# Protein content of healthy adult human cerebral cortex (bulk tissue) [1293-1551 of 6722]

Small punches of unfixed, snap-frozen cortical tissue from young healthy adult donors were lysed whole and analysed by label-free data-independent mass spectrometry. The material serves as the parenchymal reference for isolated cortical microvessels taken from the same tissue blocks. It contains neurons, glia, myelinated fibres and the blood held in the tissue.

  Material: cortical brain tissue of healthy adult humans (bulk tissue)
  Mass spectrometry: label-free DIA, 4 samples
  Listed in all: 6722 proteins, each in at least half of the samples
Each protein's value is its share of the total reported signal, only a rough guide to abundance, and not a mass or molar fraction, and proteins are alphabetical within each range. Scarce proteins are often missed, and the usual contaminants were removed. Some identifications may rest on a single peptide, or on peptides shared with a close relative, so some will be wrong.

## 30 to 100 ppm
gene,protein_id,protein
ABHD14B,Q96IU4,Putative protein-lysine deacylase ABHD14B
ABHD16A,O95870,Phosphatidylserine lipase ABHD16A
ACOT1,Q86TX2,Acyl-coenzyme A thioesterase 1
ACOT13,Q9NPJ3,Acyl-coenzyme A thioesterase 13
ACOT9,Q9Y305,"Acyl-coenzyme A thioesterase 9, mitochondrial"
ACSS1,Q9NUB1,"Acetyl-coenzyme A synthetase 2-like, mitochondrial"
ACTR10,Q9NZ32,Actin-related protein 10
ADAM11,O75078,Disintegrin and metalloproteinase domain-containing protein 11
ADAP1,O75689,Arf-GAP with dual PH domain-containing protein 1
AFDN,P55196,Afadin
AHCY,P23526,Adenosylhomocysteinase
AIMP1,Q12904,Aminoacyl tRNA synthase complex-interacting multifunctional protein 1
AKR1A1,P14550,Aldo-keto reductase family 1 member A1
ALDH3A2,P51648,Aldehyde dehydrogenase family 3 member A2
AMPD2,Q01433,AMP deaminase 2
ANKFY1,Q9P2R3,Rabankyrin-5
ANXA2,P07355,Annexin A2
AP3D1,O14617,AP-3 complex subunit delta-1
AQP4,P55087,Aquaporin-4
ARL3,P36405,ADP-ribosylation factor-like protein 3
ARL8B,Q9NVJ2,ADP-ribosylation factor-like protein 8B
ARSA,P15289,Arylsulfatase A
ASS1,P00966,Argininosuccinate synthase
ATG7,O95352,Ubiquitin-like modifier-activating enzyme ATG7
ATP5MF,P56134,"ATP synthase F(0) complex subunit f, mitochondrial"
ATP6V1G2,O95670,V-type proton ATPase subunit G 2
ATP9A,O75110,Probable phospholipid-transporting ATPase IIA
BCL2L13,Q9BXK5,Bcl-2-like protein 13
BLVRA,P53004,Biliverdin reductase A
BSCL2,Q96G97,Seipin
C1orf198,Q9H425,Uncharacterized protein C1orf198
CALD1,Q05682,Caldesmon
CALU,O43852,Calumenin
CCNY,Q8ND76,Cyclin-Y
CDC42SE2,Q9NRR3,CDC42 small effector protein 2
CKAP4,Q07065,Cytoskeleton-associated protein 4
CLEC2L,P0C7M8,C-type lectin domain family 2 member L
CNTFR,P26992,Ciliary neurotrophic factor receptor subunit alpha
COPS5,Q92905,COP9 signalosome complex subunit 5
COQ3,Q9NZJ6,"Ubiquinone biosynthesis O-methyltransferase, mitochondrial"
COQ9,O75208,"Ubiquinone biosynthesis protein COQ9, mitochondrial"
COTL1,Q14019,Coactosin-like protein
COX6B1,P14854,Cytochrome c oxidase subunit 6B1
CPE,P16870,Carboxypeptidase E
CPLX2,Q6PUV4,Complexin-2
CPM,P14384,Carboxypeptidase M
CPNE3,O75131,Copine-3
CPT1A,P50416,"Carnitine O-palmitoyltransferase 1, liver isoform"
CSDE1,O75534,Cold shock domain-containing protein E1
CSNK1D,P48730,Casein kinase I isoform delta
CSNK2B,P67870,Casein kinase II subunit beta
CYB5B,O43169,Cytochrome b5 type B
CYTH1,Q15438,Cytohesin-1
DAG1,Q14118,Dystroglycan 1
DAZAP1,Q96EP5,DAZ-associated protein 1
DCTN5,Q9BTE1,Dynactin subunit 5
DDX3X,O00571,ATP-dependent RNA helicase DDX3X
DHX38,Q92620,Pre-mRNA-splicing factor ATP-dependent RNA helicase PRP16
DIRAS2,Q96HU8,GTP-binding protein Di-Ras2
DKK3,Q9UBP4,Dickkopf-related protein 3
DNAJB1,P25685,DnaJ homolog subfamily B member 1
DNAJB11,Q9UBS4,DnaJ homolog subfamily B member 11
DNAJB2,P25686,DnaJ homolog subfamily B member 2
DNAJB4,Q9UDY4,DnaJ homolog subfamily B member 4
DOCK9,Q9BZ29,Dedicator of cytokinesis protein 9
DPP3,Q9NY33,Dipeptidyl peptidase 3
DUSP3,P51452,Dual specificity protein phosphatase 3
ECI2,O75521,Enoyl-CoA delta isomerase 2
EDIL3,O43854,EGF-like repeat and discoidin I-like domain-containing protein 3
EEA1,Q15075,Early endosome antigen 1
EEF1D,P29692,Elongation factor 1-delta
EIF2S2,P20042,Eukaryotic translation initiation factor 2 subunit 2
EIF3A,Q14152,Eukaryotic translation initiation factor 3 subunit A
EIF3C,Q99613,Eukaryotic translation initiation factor 3 subunit C
ELAVL2,Q12926,ELAV-like protein 2
ENPP4,Q9Y6X5,Bis(5'-adenosyl)-triphosphatase ENPP4
EPS15L1,Q9UBC2,Epidermal growth factor receptor substrate 15-like 1
ESYT2,A0FGR8,Extended synaptotagmin-2
ETF1,P62495,Eukaryotic peptide chain release factor subunit 1
ETFDH,Q16134,"Electron transfer flavoprotein-ubiquinone oxidoreductase, mitochondrial"
ETHE1,O95571,"Persulfide dioxygenase ETHE1, mitochondrial"
F3,P13726,Tissue factor
FABP7,O15540,"Fatty acid-binding protein, brain"
FAIM2,Q9BWQ8,Protein lifeguard 2
FECH,P22830,"Ferrochelatase, mitochondrial"
FUNDC2,Q9BWH2,FUN14 domain-containing protein 2
G3BP2,Q9UN86,Ras GTPase-activating protein-binding protein 2
GABBR1,Q9UBS5,Gamma-aminobutyric acid type B receptor subunit 1
GABBR2,O75899,Gamma-aminobutyric acid type B receptor subunit 2
GAD2,Q05329,Glutamate decarboxylase 2
GAS7,O60861,Growth arrest-specific protein 7
GATD1,Q8NB37,Glutamine amidotransferase-like class 1 domain-containing protein 1
GATM,P50440,"Glycine amidinotransferase, mitochondrial"
GBA1,P04062,Lysosomal acid glucosylceramidase
GCSH,P23434,"Glycine cleavage system H protein, mitochondrial"
GDAP1,Q8TB36,Ganglioside-induced differentiation-associated protein 1
GFUS,Q13630,GDP-L-fucose synthase
GM2A,P17900,Ganglioside GM2 activator
GMPPB,Q9Y5P6,Mannose-1-phosphate guanylyltransferase catalytic subunit beta
GMPS,P49915,GMP synthase [glutamine-hydrolyzing]
GNG3,P63215,Guanine nucleotide-binding protein G(I)/G(S)/G(O) subunit gamma-3
GPX1,P07203,Glutathione peroxidase 1
GRB2,P62993,Growth factor receptor-bound protein 2
GRM2,Q14416,Metabotropic glutamate receptor 2
GSPT1,P15170,Eukaryotic peptide chain release factor GTP-binding subunit ERF3A
GSS,P48637,Glutathione synthetase
HARS1,P12081,"Histidine--tRNA ligase, cytoplasmic"
HAS1,Q92839,Hyaluronan synthase 1
HDGFL2,Q7Z4V5,Hepatoma-derived growth factor-related protein 2
HINT2,Q9BX68,Adenosine 5'-monophosphoramidase HINT2
HNRNPH3,P31942,Heterogeneous nuclear ribonucleoprotein H3
HPX,P02790,Hemopexin
HTT,P42858,Huntingtin
IBA57,Q5T440,"Iron-sulfur cluster assembly factor IBA57, mitochondrial"
INF2,Q27J81,Inverted formin-2
INPP4A,Q96PE3,Inositol polyphosphate-4-phosphatase type I A
IST1,P53990,IST1 homolog
ISYNA1,Q9NPH2,Inositol-3-phosphate synthase 1
ITCH,Q96J02,E3 ubiquitin-protein ligase Itchy homolog
ITPK1,Q13572,Inositol-tetrakisphosphate 1-kinase
JAM2,P57087,Junctional adhesion molecule B
KGD4,P82909,Alpha-ketoglutarate dehydrogenase component 4
KIT,P10721,Mast/stem cell growth factor receptor Kit
KLK6,Q92876,Kallikrein-6
LMAN2,Q12907,Vesicular integral-membrane protein VIP36
LRPPRC,P42704,"Leucine-rich PPR motif-containing protein, mitochondrial"
LRRC59,Q96AG4,Leucine-rich repeat-containing protein 59
LTA4H,P09960,Leukotriene A-4 hydrolase
LYPLAL1,Q5VWZ2,Lysophospholipase-like protein 1
MAGI2,Q86UL8,"Membrane-associated guanylate kinase, WW and PDZ domain-containing protein 2"
MAP2K4,P45985,Dual specificity mitogen-activated protein kinase kinase 4
MARS1,P56192,"Methionine--tRNA ligase, cytoplasmic"
MBLAC2,Q68D91,Acyl-coenzyme A thioesterase MBLAC2
ME2,P23368,"NAD-dependent malic enzyme, mitochondrial"
MFSD4A,Q8N468,Major facilitator superfamily domain-containing protein 4A
MINK1,Q8N4C8,Misshapen-like kinase 1
MLC1,Q15049,Membrane protein MLC1
MTHFD1,P11586,"C-1-tetrahydrofolate synthase, cytoplasmic"
MYLK,Q15746,"Myosin light chain kinase, smooth muscle"
MYO1D,O94832,Unconventional myosin-Id
NCALD,P61601,Neurocalcin-delta
NCSTN,Q92542,Nicastrin
NDUFA11,Q86Y39,NADH dehydrogenase [ubiquinone] 1 alpha subcomplex subunit 11
NDUFB10,O96000,NADH dehydrogenase [ubiquinone] 1 beta subcomplex subunit 10
NDUFB11,Q9NX14,"NADH dehydrogenase [ubiquinone] 1 beta subcomplex subunit 11, mitochondrial"
NECAB1,Q8N987,N-terminal EF-hand calcium-binding protein 1
NEO1,Q92859,Neogenin
NFS1,Q9Y697,Cysteine desulfurase
NHLRC2,Q8NBF2,NHL repeat-containing protein 2
NIF3L1,Q9GZT8,NIF3-like protein 1
NLGN2,Q8NFZ4,Neuroligin-2
NPLOC4,Q8TAT6,Nuclear protein localization protein 4 homolog
NQO1,P15559,NAD(P)H dehydrogenase [quinone] 1
NSDHL,Q15738,"Sterol-4-alpha-carboxylate 3-dehydrogenase, decarboxylating"
NSF,P46459,Vesicle-fusing ATPase
NUDT5,Q9UKK9,ADP-sugar pyrophosphatase
NUMBL,Q9Y6R0,Numb-like protein
OAT,P04181,"Ornithine aminotransferase, mitochondrial"
P2RX7,Q99572,P2X purinoceptor 7
PACSIN2,Q9UNF0,Protein kinase C and casein kinase substrate in neurons protein 2
PAIP1,Q9H074,Polyadenylate-binding protein-interacting protein 1
PAK2,Q13177,Serine/threonine-protein kinase PAK 2
PCDH9,Q9HC56,Protocadherin-9
PDAP1,Q13442,28 kDa heat- and acid-stable phosphoprotein
PGM3,O95394,Phosphoacetylglucosamine mutase
PGP,A6NDG6,Glycerol-3-phosphate phosphatase
PGRMC2,O15173,Membrane-associated progesterone receptor component 2
PICALM,Q13492,Phosphatidylinositol-binding clathrin assembly protein
PIR,O00625,Pirin
PITPNB,P48739,Phosphatidylinositol transfer protein beta isoform
PLCD1,P51178,"1-phosphatidylinositol 4,5-bisphosphate phosphodiesterase delta-1"
PLCG1,P19174,"1-phosphatidylinositol 4,5-bisphosphate phosphodiesterase gamma-1"
PLEKHB1,Q9UF11,Pleckstrin homology domain-containing family B member 1
PLPBP,O94903,Pyridoxal phosphate homeostasis protein
PPP1CB,P62140,Serine/threonine-protein phosphatase PP1-beta catalytic subunit
PPP2R5D,Q14738,Serine/threonine-protein phosphatase 2A 56 kDa regulatory subunit delta isoform
PRKACB,P22694,cAMP-dependent protein kinase catalytic subunit beta
PRKCA,P17252,Protein kinase C alpha type
PRKRA,O75569,Interferon-inducible double-stranded RNA-dependent protein kinase activator A
PRXL2A,Q9BRX8,Peroxiredoxin-like 2A
PSMA7,O14818,Proteasome subunit alpha type-7
PSMB5,P28074,Proteasome subunit beta type-5
PSMC2,P35998,26S proteasome regulatory subunit 7
PSMD1,Q99460,26S proteasome non-ATPase regulatory subunit 1
PSMD14,O00487,26S proteasome non-ATPase regulatory subunit 14
PSMD3,O43242,26S proteasome non-ATPase regulatory subunit 3
PSMD7,P51665,26S proteasome non-ATPase regulatory subunit 7
PSMD8,P48556,26S proteasome non-ATPase regulatory subunit 8
PSPC1,Q8WXF1,Paraspeckle component 1
PTPRS,Q13332,Receptor-type tyrosine-protein phosphatase S
PURB,Q96QR8,Transcriptional regulator protein Pur-beta
RAB3C,Q96E17,Ras-related protein Rab-3C
RAB6A,P20340,Ras-related protein Rab-6A
RAC3,P60763,Ras-related C3 botulinum toxin substrate 3
RAD23A,P54725,UV excision repair protein RAD23 homolog A
RALB,P11234,Ras-related protein Ral-B
RALY,Q9UKM9,RNA-binding protein Raly
RMDN3,Q96TC7,Regulator of microtubule dynamics protein 3
RNPEP,Q9H4A4,Aminopeptidase B
RPL12,P30050,Large ribosomal subunit protein uL11
RPL13A,P40429,Large ribosomal subunit protein uL13
RPL28,P46779,Large ribosomal subunit protein eL28
RPS26,P62854,Small ribosomal subunit protein eS26
RPS5,P46782,Small ribosomal subunit protein uS7
RPS8,P62241,Small ribosomal subunit protein eS8
RUSF1,Q96GQ5,RUS family member 1
SARS2,Q9NP81,"Serine--tRNA ligase, mitochondrial"
SCN2A,Q99250,Sodium channel protein type 2 subunit alpha
SDR39U1,Q9NRG7,Epimerase family protein SDR39U1
SERPINE2,P07093,Glia-derived nexin
SGTB,Q96EQ0,Small glutamine-rich tetratricopeptide repeat-containing protein beta
SIAE,Q9HAT2,Sialate O-acetylesterase
SIPA1,Q96FS4,Signal-induced proliferation-associated protein 1
SLC14A1,Q13336,Urea transporter 1
SLC25A13,Q9UJS0,"Electrogenic aspartate/glutamate antiporter SLC25A13, mitochondrial"
SLC6A11,P48066,Sodium- and chloride-dependent GABA transporter 3
SLC8A1,P32418,Sodium/calcium exchanger 1
SNCG,O76070,Gamma-synuclein
SNX2,O60749,Sorting nexin-2
SRC,P12931,Proto-oncogene tyrosine-protein kinase Src
SRM,P19623,Spermidine synthase
SRP72,O76094,Signal recognition particle subunit SRP72
SRSF2,Q01130,Serine/arginine-rich splicing factor 2
SSR1,P43307,Translocon-associated protein subunit alpha
STIM1,Q13586,Stromal interaction molecule 1
STRAP,Q9Y3F4,Serine-threonine kinase receptor-associated protein
STX12,Q86Y82,Syntaxin-12
STXBP3,O00186,Syntaxin-binding protein 3
SUOX,P51687,"Sulfite oxidase, mitochondrial"
SYT7,O43581,Synaptotagmin-7
TIMM44,O43615,Mitochondrial import inner membrane translocase subunit TIM44
TIMM50,Q3ZCQ8,Mitochondrial import inner membrane translocase subunit TIM50
TJP1,Q07157,Tight junction protein 1
TJP2,Q9UDY2,Tight junction protein 2
TKFC,Q3LXA3,Triokinase/FMN cyclase
TMED4,Q7Z7H5,Transmembrane emp24 domain-containing protein 4
TMEM126A,Q9H061,Transmembrane protein 126A
TOMM40,O96008,Mitochondrial import receptor subunit TOM40 homolog
TPD52,P55327,Tumor protein D52
TPP2,P29144,Tripeptidyl-peptidase 2
TUBB2B,Q9BVA1,Tubulin beta-2B chain
TWF1,Q12792,Twinfilin-1
UBE2Z,Q9H832,Ubiquitin-conjugating enzyme E2 Z
UFM1,P61960,Ubiquitin-fold modifier 1
USO1,O60763,General vesicular transport factor p115
USP7,Q93009,Ubiquitin carboxyl-terminal hydrolase 7
VARS1,P26640,Valine--tRNA ligase
VAT1L,Q9HCJ6,Synaptic vesicle membrane protein VAT-1 homolog-like
VPS13C,Q709C8,Intermembrane lipid transfer protein VPS13C
VPS26B,Q4G0F5,Vacuolar protein sorting-associated protein 26B
VPS29,Q9UBQ0,Vacuolar protein sorting-associated protein 29
VTA1,Q9NP79,Vacuolar protein sorting-associated protein VTA1 homolog
WDR3,Q9UNX4,WD repeat-containing protein 3
WDR48,Q8TAF3,WD repeat-containing protein 48
WDR7,Q9Y4E6,WD repeat-containing protein 7
WNK1,Q9H4A3,Serine/threonine-protein kinase WNK1
XYLT1,Q86Y38,Xylosyltransferase 1
ZC2HC1A,Q96GY0,Zinc finger C2HC domain-containing protein 1A
ZYX,Q15942,Zyxin